# Glycine max CHR2, NADP-dependent oxidoreductase domain-containing protein [I1MQN7]

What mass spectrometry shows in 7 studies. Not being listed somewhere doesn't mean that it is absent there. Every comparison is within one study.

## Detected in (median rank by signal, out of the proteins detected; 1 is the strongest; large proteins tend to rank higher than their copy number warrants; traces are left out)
• leaf: no. 210 of 1800 (4 studies, 85 to 390)
• leaf (Glycine max with Tetranychus urticae): no. 180 of 840 (1 study)
• root: no. 520 of 5500 (1 study)
• alternative protein food: no. 1500 of 4300 (1 study)
• seed: no. 1600 of 3500 (1 study)